# Effect of ponatinib on JUN-associated proteins in human SAOS-2 osteosarcoma cells

Ponatinib is a clinically approved multi-kinase inhibitor that blocks ABL1 and several receptor tyrosine kinases. In SAOS-2 osteosarcoma cells it inhibits an ABL1-JNK-JUN signalling circuit. JUN was immunoprecipitated from nuclear extracts of SAOS-2 cells treated for 3 hours with 250 nM ponatinib or with DMSO vehicle, to see which JUN associations depend on this signalling.

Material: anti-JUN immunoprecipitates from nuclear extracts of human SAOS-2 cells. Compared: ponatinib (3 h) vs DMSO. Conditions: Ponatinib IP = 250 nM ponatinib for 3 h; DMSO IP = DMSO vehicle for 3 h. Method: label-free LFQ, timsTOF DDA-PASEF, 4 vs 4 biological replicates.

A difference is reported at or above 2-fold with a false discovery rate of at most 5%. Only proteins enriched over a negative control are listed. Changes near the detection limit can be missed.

Of 301 proteins tested, none was higher and 3 lower in “Ponatinib IP” than in “DMSO IP”.

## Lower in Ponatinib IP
Gene,Accession,Name,Fold change,Same direction in
ADAR,P55265,Double-stranded RNA-specific adenosine deaminase,3.2x,4/4
RUNX2,I3L0L0,RUNX family transcription factor 2,2.5x,4/4
HCFC2,Q9Y5Z7,Host cell factor 2,2.2x,4/4

Three co-precipitating proteins fall significantly after ponatinib treatment: the RNA-editing enzyme ADAR, the osteoblast transcription factor RUNX2 and host cell factor 2. The amount of JUN recovered was similar in both conditions, so these drops point to reduced association with JUN rather than less bait.